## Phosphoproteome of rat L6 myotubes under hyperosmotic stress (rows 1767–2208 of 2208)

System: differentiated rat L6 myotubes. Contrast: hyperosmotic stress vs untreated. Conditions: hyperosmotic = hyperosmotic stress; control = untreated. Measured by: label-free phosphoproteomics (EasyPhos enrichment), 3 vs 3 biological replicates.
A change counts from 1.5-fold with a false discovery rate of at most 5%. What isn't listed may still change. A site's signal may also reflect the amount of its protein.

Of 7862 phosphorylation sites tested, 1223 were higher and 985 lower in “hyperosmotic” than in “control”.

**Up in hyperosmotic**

| gene name | residue | protein id | fold |
| --- | --- | --- | --- |
| Prrc2b | S415 | D3ZZ51 | 2x |
| Zfp592 | S78 | D3ZJG8 | 2x |
| Lrrc40 | S38 | G3V7I7 | 2x |
| Nedd4l | S349 | A0A0G2JUY1 | 2x |
| Nfatc1 | S762 and/or S766 | D3ZE20 | 2x |
| Cdk16 | S118 | A0A140UHY2 | 2x |
| Smcr8 | S491 | D3ZJR6 | 2x |
| Osbpl8 | S64 | A0A0G2JXN8 | 2x |
| Sipa1l1 | S288 | O35412 | 2x |
| Hspb1 | S200 | P42930 | 2x |
| Tpr | S2040 | F1MA98 | 2x |
| Prkcsh | S23 | B1WC34 | 2x |
| Fam20a | S534 | I7LRF5 | 2x |
| Cep131 | S47 | D4AEL8 | 2x |
| Zfp36l1 | S92 | P17431 | 2x |
| Cobl | S196 | D3ZUI5 | 2x |
| Ldb3 | S504 | A0A096MJ01 | 2x |
| Baiap2l1 | S332 | Q3KR97 | 2x |
| Srgap1 | S940 | F1M287 | 2x |
| Kidins220 | S1547 | Q9EQG6 | 2x |
| Gab1 | S418 | D3ZAL7 | 2x |
| Stat2 | S187 | Q5XI26 | 2x |
| Tsc2 | S939 | P49816 | 2x |
| Svil | S299 | F1M155 | 2x |
| Svil | S298 | F1M155 | 2x |
| Cert1 | S132 and/or S135 | D4ACN6 | 2x |
| Hnrnpm | S535 | Q62826 | 2x |
| Ankrd11 | S1106 | D3ZSU6 | 2x |
| Kmt2d | S2299 | A0A0G2JVD6 | 2x |
| Prkd1 | S403 | Q9WTQ1 | 2x |
| Prkd1 | S407 | Q9WTQ1 | 2x |
| Ehbp1l1 | S1427 | A0A0G2K6R8 | 2x |
| Fbxo30 | S379 | Q5XI67 | 2x |
| Map1a | S1643 | P34926 | 2x |
| Uvrag | S497 | D3ZKE1 | 2x |
| Lmo7 | S654 | A0A0G2K8R3 | 2x |
| Trak1 | S390 | D4ACC5 | 1.9x |
| Wnk1 | S168 | Q9JIH7 | 1.9x |
| Nipbl | S1036 | A0A0G2K0J4 | 1.9x |
| Pikfyve | S319 | D3ZYT8 | 1.9x |
| Ube4b | S23 | F1M8V2 | 1.9x |
| Dcp1a | S339 | D4AE80 | 1.9x |
| Dcp1a | S335 | D4AE80 | 1.9x |
| Sp1 | S2 | Q01714 | 1.9x |
| AABR07034438.1 | S206 | D3ZCR9 | 1.9x |
| Bcl10 | S138 | Q9QYN5 | 1.9x |
| Mars2 | S125 | D4A9V7 | 1.9x |
| Mars2 | T126 | D4A9V7 | 1.9x |
| Ptms | S2 | P04550 | 1.9x |
| Med1 | S1387 | D3ZRN2 | 1.9x |
| Slc4a7/Slc4a10 | S238 | Q9R1N3 | 1.9x |
| Ddhd1 | T753 | Q3ZAU5 | 1.9x |
| Slc25a11 | S6 | P97700 | 1.9x |
| Tmsb10 | S41 | P63312 | 1.9x |
| Atn1 | S889 | P54258 | 1.9x |
| Ccdc186 | S747 and/or S750 | A0A0G2K8K1 | 1.9x |
| Bmp2k | S884 and/or S885 | F1M7M4 | 1.9x |
| Hrc | S495 | G3V8S6 | 1.9x |
| Spag9 | S819 | A0A0G2K6E8 | 1.9x |
| Gigyf1 | S28 | D3ZQJ3 | 1.9x |
| Gigyf1 | S24 | D3ZQJ3 | 1.9x |
| Inf2 | S1070 | E9PT22 | 1.9x |
| Flna | S2144 | C0JPT7 | 1.9x |
| Rbm26 | S528 | D3ZRC3 | 1.9x |
| Sec31a | S803 | Q9Z2Q1 | 1.9x |
| Ppp1r7 | S47 | Q5HZV9 | 1.9x |
| Cdc42bpa | S1719 | O54874 | 1.9x |
| Klhl22 | S18 | D3ZZC3 | 1.9x |
| Chd3 | T1373 | F1LPP8 | 1.9x |
| Myh3 | S1401 | P12847 | 1.9x |
| Dapk3 | S316 | O88764 | 1.9x |
| Foxj3 | S236 | A0A0G2JWM4 | 1.9x |
| Pacs2 | T687 | D3ZJG4 | 1.9x |
| Mtdh | S297 | Q9Z1W6 | 1.9x |
| Slc23a2 | S77 | Q9WTW8 | 1.9x |
| Nes | S858 | P21263 | 1.9x |
| Nup214 | S917 | D4ACK1 | 1.9x |
| R3hdm1 | S305 | F1LNT3 | 1.9x |
| R3hdm1 | S302 | F1LNT3 | 1.9x |
| Ripk2 | S364 | G3V783 | 1.9x |
| Emc4 | S36 | D4A0W1 | 1.9x |
| Rprd2 | S615 | A0A0G2JTD1 | 1.9x |
| Jpt1 | S82 | Q6AXU6 | 1.9x |
| Nedd4l | S350 | A0A0G2JUY1 | 1.9x |
| Gbf1 | S307 | A0A0G2K3N1 | 1.9x |
| Stim2 | S518 | D4A5X1 | 1.9x |
| Cog8 | S604 and/or S606 | B5DF86 | 1.9x |
| Scarf2 | S488 | D3ZBQ5 | 1.9x |
| Numa1 | T1907 | F1LW91 | 1.9x |
| Chd4 | S1528 | E9PU01 | 1.9x |
| Mef2c | S222 | A0A096MJY4 | 1.9x |
| Setd2 | S91 | A0A0G2KB10 | 1.9x |
| Exoc2 | S432 | O54921 | 1.9x |
| Dvl3 | S697 | D4ADV8 | 1.9x |
| Dvl3 | S700 | D4ADV8 | 1.9x |
| Svil | S851 | F1M155 | 1.9x |
| Dhx34 | S762 | M0R9X1 | 1.9x |
| Cobl | S256 | D3ZUI5 | 1.9x |
| Jam3 | S297 | Q68FQ2 | 1.9x |
| Nes | S1873 | P21263 | 1.9x |
| Ncoa2 | S493 and/or S499 | Q9WUI9 | 1.9x |
| Mybbp1a | S1325 | O35821 | 1.9x |
| Nes | S855 | P21263 | 1.9x |
| Cdkn2aip | S319 | Q5U2X0 | 1.9x |
| Znf148 | S304 | Q62806 | 1.9x |
| Znf148 | S306 | Q62806 | 1.9x |
| Casp3 | S12 | P55213 | 1.9x |
| Apc | S1859 | P70478 | 1.9x |
| Ahnak | S136 | A0A0G2JUA5 | 1.9x |
| Tmf1 | S330 | A0A0G2JZ48 | 1.9x |
| Tmf1 | S327 | A0A0G2JZ48 | 1.9x |
| Dclk1 | S46 | O08875 | 1.9x |
| Slc12a4 | S973 | Q63632 | 1.9x |
| Ttc7b | S417 | F1LUY5 | 1.9x |
| Pitpnm2 | S621 | A0A0G2JW50 | 1.9x |
| Dapk3 | S313 | O88764 | 1.9x |
| Ppfibp1 | S1020 | A0A0G2K781 | 1.8x |
| Akap13 | S1628 | F1M3G7 | 1.8x |
| Tex2 | S266 | G3V9L1 | 1.8x |
| Lrrc40 | S37 | G3V7I7 | 1.8x |
| Pbxip1 | S34 | A2VD12 | 1.8x |
| Mki67 | S161 and/or S164 | D4A0Y6 | 1.8x |
| Tnks1bp1 | S757 | D3ZF26 | 1.8x |
| Sf3b2 | T294 | D3ZMS1 | 1.8x |
| Ddx3y | S71 | A0A0G2K719 | 1.8x |
| Cnksr2 | S325 | Q9Z1T4 | 1.8x |
| Sh3pxd2b | S396 | D3ZAF9 | 1.8x |
| Ube4b | T27 | F1M8V2 | 1.8x |
| Tacc2 | S2440 | A0A0G2K598 | 1.8x |
| Setd2 | S1804 and/or S1805 | A0A0G2KB10 | 1.8x |
| Cad | S1406 and/or S1407 | D4A8A0 | 1.8x |
| Usp19 | S281 and/or S283 | Q6J1Y9 | 1.8x |
| Bnip3 | S88 | Q9ET45 | 1.8x |
| Dclk1 | S30 | O08875 | 1.8x |
| Zyx | S336 | D4A7U1 | 1.8x |
| Efr3a | S363 | D4ADS9 | 1.8x |
| Lmna | S18 | P48679 | 1.8x |
| Arhgap23 | S1428 and/or S1431 | F1M2D4 | 1.8x |
| Dap | S3 | Q9QX67 | 1.8x |
| Cert1 | S377 | D4ACN6 | 1.8x |
| Wdr33 | S1274 | F1LT09 | 1.8x |
| Plec | S4621 | P30427 | 1.8x |
| Dact3 | S170 | M0R4J7 | 1.8x |
| Plec | S4389 | P30427 | 1.8x |
| Rbsn | S218 | D3ZL11 | 1.8x |
| Basp1 | S189 | Q05175 | 1.8x |
| Hrc | S601 | G3V8S6 | 1.8x |
| Svil | S983 | F1M155 | 1.8x |
| Tsc2 | S981 | P49816 | 1.8x |
| Cep68 | S180 | D3ZZ61 | 1.8x |
| Cep68 | S183 | D3ZZ61 | 1.8x |
| Nexn | S422 | Q9Z2J4 | 1.8x |
| Ktn1 | S1293 | D4A4Z9 | 1.8x |
| Mecp2 | S229 | Q00566 | 1.8x |
| Synpo2l | S374 | D3ZZ68 | 1.8x |
| Atp8b2 | S493 and/or T501 | D4A509 | 1.8x |
| Dvl1 | S676 and/or S679 | Q9WVB9 | 1.8x |
| Cep68 | S510 | D3ZZ61 | 1.8x |
| Ppp1r7 | S44 | Q5HZV9 | 1.8x |
| Bcl2l13 | S305 | D3ZT71 | 1.8x |
| Acss2 | S267 | G3V9U0 | 1.8x |
| Srrm2 | S1478 | A0A0G2K2M9 | 1.8x |
| Pds5a | S1301 | A4L9P7 | 1.8x |
| Baiap2l1 | Y274 | Q3KR97 | 1.8x |
| Osbp | S261 | D4A9D8 | 1.8x |
| Akap13 | S2671 | F1M3G7 | 1.8x |
| Osbp | S210 | D4A9D8 | 1.8x |
| Clk1 | S340 | D4ADG3 | 1.8x |
| Cds2 | T30 | Q91XU8 | 1.8x |
| Tbc1d1 | S231 | D4AC16 | 1.8x |
| Mtss2 | S575 | D4A3S6 | 1.8x |
| Pacsin3 | S276 | G3V9N7 | 1.8x |
| Cux1 | S898 | P53565 | 1.8x |
| Srgap2 | S990 | D4A208 | 1.8x |
| Srgap2 | S993 | D4A208 | 1.8x |
| Nelfe | S115 | Q6MG75 | 1.8x |
| Fnbp4 | S460 | F1MAK1 | 1.8x |
| Slc23a2 | S80 | Q9WTW8 | 1.8x |
| Scarf2 | S483 | D3ZBQ5 | 1.8x |
| Tcf20 | S998 | D3ZG21 | 1.8x |
| Aff4 | S1042 and/or S1045 | D3ZSX2 | 1.8x |
| Bcl9l | S121 | D4A0D9 | 1.7x |
| Map4k5 | S304 | D3ZHL6 | 1.7x |
| Ccdc8 | S217 | P62521 | 1.7x |
| Rmdn3 | S46 | Q66H15 | 1.7x |
| Mycbp2 | S3338 | D4A2D3 | 1.7x |
| Sipa1l1 | S1752 | O35412 | 1.7x |
| Dennd2b | S482 | D4A9H6 | 1.7x |
| Sccpdh | S215 | Q6AY30 | 1.7x |
| Naca | T909 | M0R9L0 | 1.7x |
| Zfp521 | S385 and/or S388 | D3ZQM2 | 1.7x |
| Vcpip1 | T760 | Q8CF97 | 1.7x |
| Ndrg2 | S353 | Q8VBU2 | 1.7x |
| Ubxn1 | S199 | Q499N6 | 1.7x |
| Strn3 | S227 | P58405 | 1.7x |
| Hdgf | S103 | Q8VHK7 | 1.7x |
| Adnp | S979 | Q9JKL8 | 1.7x |
| Gps1 | S454 | P97834 | 1.7x |
| Dennd1a | S551 | A0A0G2K6J1 | 1.7x |
| Ahctf1 | S1744 | D3ZZZ0 | 1.7x |
| Bcl9l | S921 | D4A0D9 | 1.7x |
| Maged2 | S84 | Q3B7U1 | 1.7x |
| Asap1 | S1042 | Q1AAU6 | 1.7x |
| Ctps1 | S574 | B1WC02 | 1.7x |
| Akr1b1 | S3 | P07943 | 1.7x |
| Cert1 | S380 | D4ACN6 | 1.7x |
| Abcc5 | S43 | Q9QYM0 | 1.7x |
| Dcaf10 | S353 | D4A8G6 | 1.7x |
| Rab11fip2 | S390 | D3ZD48 | 1.7x |
| Cux1 | T889 and/or S893 | P53565 | 1.7x |
| Srrm2 | S1196 | A0A0G2K2M9 | 1.7x |
| Akap1 | S101 | O88884 | 1.7x |
| Pkp4 | S326 | F1M2K6 | 1.7x |
| Irf2bp1 | S436 | D4AAZ8 | 1.7x |
| Raph1 | T195 | D4ADX8 | 1.7x |
| Bicd1 | S570 | D4ADZ2 | 1.7x |
| Mob1a | T35 | Q3T1J9 | 1.7x |
| Pom121 | S367 | P52591 | 1.7x |
| Ablim1 | S119 | A0A0G2JW01 | 1.7x |
| Atxn2l | S389 | B3DMA1 | 1.7x |
| Akt1 | S129 | P47196 | 1.7x |
| Synpo2l | S929 | D3ZZ68 | 1.7x |
| Dcaf6 | S336 | D4A8L4 | 1.7x |
| Spen | S987 and/or S990 | F1M816 | 1.7x |
| A0A0G2JUE4 | S105 | A0A0G2JUE4 | 1.7x |
| Sipa1 | S906 and/or S910 | E9PSX8 | 1.7x |
| Nf1 | S2524 | P97526 | 1.7x |
| Baz1b | S1461 | G3V661 | 1.7x |
| Sugp1 | S408 and/or S410 | Q68FU8 | 1.7x |
| Vcpip1 | S756 | Q8CF97 | 1.7x |
| Hdac6 | S940 | A0A8I6GM68 | 1.7x |
| Bcl9l | S21 | D4A0D9 | 1.7x |
| Bcl9l | S25 | D4A0D9 | 1.7x |
| Samd4a | T323 | B5DF21 | 1.7x |
| Plekhg3 | S785 | D3ZA21 | 1.7x |
| Plekhg3 | S788 | D3ZA21 | 1.7x |
| Kdm6a | S794 | A0A0G2K6D0 | 1.7x |
| Arhgef2 | S163 | Q5FVC2 | 1.7x |
| A0A140UHX2 | S335 | A0A140UHX2 | 1.7x |
| Ppp1r12a | S542 | Q10728 | 1.7x |
| Ogfr | S473 | Q9QXY4 | 1.7x |
| Raph1 | S192 | D4ADX8 | 1.7x |
| Tns1 | S1137 | F1LN42 | 1.7x |
| Ndrg2 | S350 | Q8VBU2 | 1.7x |
| RGD1311783 | S45 | D3ZLX2 | 1.7x |
| Hrc | S538 | G3V8S6 | 1.7x |
| Scamp3 | S79 | E9PTW1 | 1.7x |
| Col6a6 | S2184 | D3ZL10 | 1.7x |
| Ssbp3 | T333 | Q9R050 | 1.7x |
| Srsf4 | S427 | G3V798 | 1.7x |
| Atg16l1 | S287 | D3ZFK6 | 1.7x |
| Arfgap3 | S332 | Q4KLN7 | 1.7x |
| Eif5b | S187 | B2GUV7 | 1.7x |
| Ltbp1 | S313 | Q00918 | 1.7x |
| Hrc | S83 | G3V8S6 | 1.7x |
| Ltbp1 | S317 | Q00918 | 1.7x |
| Golga4 | S121 | Q5U4E6 | 1.7x |
| Golga4 | S124 | Q5U4E6 | 1.7x |
| Eif5b | S183 | B2GUV7 | 1.7x |
| Slc9a1 | S609 | P26431 | 1.7x |
| Slc9a1 | S606 | P26431 | 1.7x |
| Pcyt1a | S347 | P19836 | 1.7x |
| Cttnbp2nl | S556 | D4A8X8 | 1.6x |
| Cttnbp2nl | S559 | D4A8X8 | 1.6x |
| Ldb3 | S182 | A0A096MJ01 | 1.6x |
| Hdlbp | S31 | Q9Z1A6 | 1.6x |
| Smtn | S512 | D4ABA5 | 1.6x |
| Tbc1d1 | S702 | D4AC16 | 1.6x |
| Rab11fip5 | S339 | A0A0G2K1W1 | 1.6x |
| Kdm1b | S251 | D3ZP89 | 1.6x |
| Scrib | S1483 | D3ZWS0 | 1.6x |
| Ash1l | S22 | A0A0G2K2W6 | 1.6x |
| Bicd2 | S602 | Q712J3 | 1.6x |
| Tcp11l2 | S16 | Q568Z0 | 1.6x |
| Anapc1 | S377 | F1M801 | 1.6x |
| Aldoa | S46 | P05065 | 1.6x |
| Agfg1 | S293 | Q4KLH5 | 1.6x |
| Eif4b | S445 | Q5RKG9 | 1.6x |
| Usp19 | S197 | Q6J1Y9 | 1.6x |
| Nav3 | S1005 | A0A0G2JZB7 | 1.6x |
| Htatsf1 | S2 | D4A997 | 1.6x |
| Npm1 | S258 | P13084 | 1.6x |
| Otud4 | S917 and/or S923 | F1M7Q7 | 1.6x |
| Trappc9 | S944 | E9PU02 | 1.6x |
| Dennd4a | S1405 | D4A518 | 1.6x |
| Amotl2 | S753 and/or S756 | G3V735 | 1.6x |
| Nrdc | S85 | P47245 | 1.6x |
| Mypn | S623 | D4A7X7 | 1.6x |
| Kat7 | S58 | Q810T5 | 1.6x |
| Tmem94 | S445 | F1LUG5 | 1.6x |
| Fasn | S2191 | P12785 | 1.6x |
| Uba1 | S46 | Q5U300 | 1.6x |
| Map4k5 | S400 | D3ZHL6 | 1.6x |
| Obscn | S6445 | A0A0G2JUP3 | 1.6x |
| Tnks1bp1 | S1360 | D3ZF26 | 1.6x |
| Ssbp2 | T339 | F1M3J3 | 1.6x |
| Rictor | S1223 | F1M4J0 | 1.6x |
| Rictor | S1207 | F1M4J0 | 1.6x |
| Ablim1 | S115 | A0A0G2JW01 | 1.6x |
| Ttc28 | S1986 and/or S1990 | D3ZXP1 | 1.6x |
| Marcks | S46 | P30009 | 1.6x |
| Osbpl6 | S44 | D4A0F3 | 1.6x |
| Ptdss2 | S12 | B2GV22 | 1.6x |
| Ahnak | S4943 | A0A0G2JUA5 | 1.6x |
| Foxo1 | S281 | G3V7R4 | 1.6x |
| Mark2 | S562 | O08679 | 1.6x |
| Ndrg3 | S331 | Q6AYR2 | 1.6x |
| Abl2 | S768 | F1M0N1 | 1.6x |
| Agps | S51 | Q9EQR2 | 1.6x |
| Bod1l1 | S267 | M0RC54 | 1.6x |
| Cdc42ep3 | S100 | Q0VGK8 | 1.6x |
| Golga4 | S41 | Q5U4E6 | 1.6x |
| Mta1 | S449 | Q62599 | 1.6x |
| Q5RKH3 | S150 | Q5RKH3 | 1.6x |
| Akap6 | S351 | Q9WVC7 | 1.6x |
| Lage3 | S17 | D3ZPW6 | 1.6x |
| Tex2 | S166 | G3V9L1 | 1.6x |
| Dnajc2 | S60 and/or S63 | Q7TQ20 | 1.5x |
| Irs1 | S3 | P35570 | 1.5x |
| Lemd2 | S309 | Q4KM57 | 1.5x |
| Rabep2 | S180 | Q62835 | 1.5x |
| Rabep2 | S176 | Q62835 | 1.5x |
| Fgd1 | S197 | F1LQ56 | 1.5x |
| Lmo7 | S439 | A0A0G2K8R3 | 1.5x |
| Snapc1 | S318 | F7ES94 | 1.5x |
| Lmna | S22 | P48679 | 1.5x |
| Cops3 | S410 | Q68FW9 | 1.5x |
| Pi4k2a | S461 | Q99M64 | 1.5x |
| Nes | S924 | P21263 | 1.5x |
| Srrm2 | S1441 | A0A0G2K2M9 | 1.5x |
| Hnrnpk | S284 | P61980 | 1.5x |
| Ctnnd1 | S851 | D3ZZZ9 | 1.5x |
| Mef2d | S430 | O89038 | 1.5x |
| Bag3 | S377 | Q5U2U8 | 1.5x |
| Epb41l2 | S637 | D3ZAY7 | 1.5x |
| Dip2c | S119 | D3ZZB0 | 1.5x |
| Akap13 | S1857 | F1M3G7 | 1.5x |
| Cavin4 | T334 | B1PRL5 | 1.5x |
| Pak1 | T211 | P35465 | 1.5x |
| Tpr | S2070 | F1MA98 | 1.5x |

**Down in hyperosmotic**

| gene | residue | accession | fold |
| --- | --- | --- | --- |
| Prp4k | S88 | Q5RKH1 | 1.7x |
| Rbm15 | S291 | M0R3Z8 | 1.7x |
| Esf1 | T685 | Q76MT4 | 1.6x |
| Srsf9 | S216 | Q5PPI1 | 1.6x |
| Cavin1 | S381 | P85125 | 1.6x |
| Cep131 | S138 | D4AEL8 | 1.6x |
| Zc3h13 | S370 | E9PSN4 | 1.6x |
| Smg9 | S7 | Q5PQS6 | 1.6x |
| Phldb1 | S14 | Q63312 | 1.6x |
| Ptges3l | S147 | M0R7Z4 | 1.6x |
| Zfp36 | S83 | P47973 | 1.6x |
| Prp4k | S94 | Q5RKH1 | 1.6x |
| Ccdc43 | T137 | Q5BK07 | 1.6x |
| Bltp3a | S1097 | D3ZMR2 | 1.6x |
| Camk2g | T287 | P11730 | 1.6x |
| Vim | S54 | P31000 | 1.6x |
| Map1b | S1420 | P15205 | 1.6x |
| Srrm2 | S1079 | A0A0G2K2M9 | 1.6x |
| Twist1 | S68 | Q9EPJ1 | 1.6x |
| Mre11 | S648 | Q9JIM0 | 1.6x |
| Epb41l2 | S154 | D3ZAY7 | 1.6x |
| Hirip3 | S43 | E9PSX7 | 1.6x |
| Nav1 | S1087 | D4A5I4 | 1.6x |
| Cacnb1 | S44 | P54283 | 1.6x |
| Spire1 | S352 | D3ZEX7 | 1.6x |
| Iws1 | S185 | Q3SWT4 | 1.6x |
| Snx29 | S642 | D3ZMN5 | 1.6x |
| Snx29 | S645 | D3ZMN5 | 1.6x |
| Gapvd1 | S769 | D4A022 | 1.6x |
| Map1a | S2620 | P34926 | 1.6x |
| Limd1 | S233 | B5DEH0 | 1.6x |
| Pgrmc2 | T205 | Q5XIU9 | 1.6x |
| Tmpo | T159 | Q62733 | 1.6x |
| Mier1 | S372 | E9PT68 | 1.6x |
| Mier1 | S369 | E9PT68 | 1.6x |
| Lmna | S390 | P48679 | 1.6x |
| H1-5 | S18 | D3ZBN0 | 1.6x |
| Bltp3a | S1100 | D3ZMR2 | 1.6x |
| Lmna | S392 | P48679 | 1.6x |
| Golga3 | S1343 | A0A0G2K5A4 | 1.6x |
| Scaf1 | S823 | Q63624 | 1.6x |
| Ncam1 | S784 | P13596 | 1.6x |
| Rbms2 | S41 | Q4QR81 | 1.6x |
| Sos1 | S1078 | D4A3T0 | 1.6x |
| Clasp1 | S1050 | A0A0G2JTD7 | 1.6x |
| Tjp1 | S617 | A0A0G2K2P5 | 1.6x |
| Zc3h13 | S700 | E9PSN4 | 1.6x |
| Csnk1d | S328 | Q06486 | 1.6x |
| Grk5/Grk6 | T485 | Q62833 | 1.6x |
| Esf1 | S686 | Q76MT4 | 1.6x |
| Myh10 | S1956 | Q9JLT0 | 1.6x |
| Phldb1 | S12 | Q63312 | 1.6x |
| Bmp2k | S946 | F1M7M4 | 1.6x |
| Phldb2 | S203 | D3ZTL3 | 1.6x |
| Iqce | S782 and/or S784 | D4ADQ3 | 1.6x |
| Champ1 | S642 | B5DEG7 | 1.6x |
| Phf8 | S817 | D4AD31 | 1.6x |
| Iws1 | S183 | Q3SWT4 | 1.6x |
| Mcm2 | S22 | D3ZP96 | 1.6x |
| Sntb1 | S88 | D3ZWC6 | 1.6x |
| Mepce | T188 | G3V656 | 1.6x |
| Phf14 | T494 | Q6TXI8 | 1.6x |
| Phf14 | S497 | Q6TXI8 | 1.6x |
| Lrrfip2 | S133 | Q4V7E8 | 1.6x |
| Camsap2 | S1129 | D4AEC2 | 1.6x |
| Dennd2b | S76 | D4A9H6 | 1.6x |
| Sec16a | S1017 | D3ZN76 | 1.6x |
| Srrm2 | S1070 | A0A0G2K2M9 | 1.6x |
| Ttc7a | S183 and/or S186 | B4F7D1 | 1.6x |
| Csnk1d | S331 | Q06486 | 1.6x |
| Rnf20 | S525 | D3ZYQ9 | 1.5x |
| Pdlim4 | S111 | P36202 | 1.5x |
| Sh3pxd2a | S369 | D3ZMW5 | 1.5x |
| Ncor1 | S77 | Q9WUB5 | 1.5x |
| Nipbl | S280 | A0A0G2K0J4 | 1.5x |
| Dbnl | T299 | Q9JHL4 | 1.5x |
| Lmnb1 | S391 | P70615 | 1.5x |
| Nav2 | S1415 | A0A0G2K833 | 1.5x |
| Cacnb1 | S53 | P54283 | 1.5x |
| Abcf1 | S109 | Q6MG08 | 1.5x |
| Lrch4 | S516 | E9PSW6 | 1.5x |
| Pnma8a | S332 | D3ZA53 | 1.5x |
| Bclaf1 | S525 | B1WC16 | 1.5x |
| Vps50 | S498 | F1LSG8 | 1.5x |
| Pds5b | S1382 | Q6TRW4 | 1.5x |
| Sipa1l1 | S1188 | O35412 | 1.5x |
| Kif13b | S1384 | Q70AM4 | 1.5x |
| Pds5b | S1162 | Q6TRW4 | 1.5x |
| Champ1 | S640 | B5DEG7 | 1.5x |
| Lmnb1 | S393 | P70615 | 1.5x |
| Ppfibp1 | S563 | A0A0G2K781 | 1.5x |
| Casc3 | S145 | Q8K3X0 | 1.5x |
| Pitx2 | T62 | Q9R0W1 | 1.5x |
| Pitx2 | S63 | Q9R0W1 | 1.5x |
| Pitx2 | S64 | Q9R0W1 | 1.5x |
| Atf6 | S206 | G3V909 | 1.5x |
| Nes | S1049 | P21263 | 1.5x |
| Pxn | S126 and/or S130 | Q66H76 | 1.5x |
| Slc4a2 | S173 | P23347 | 1.5x |
| Tnks1bp1 | S1597 | D3ZF26 | 1.5x |
| Tnks1bp1 | S1596 | D3ZF26 | 1.5x |
| Nup98 | S1059 and/or S1063 | P49793 | 1.5x |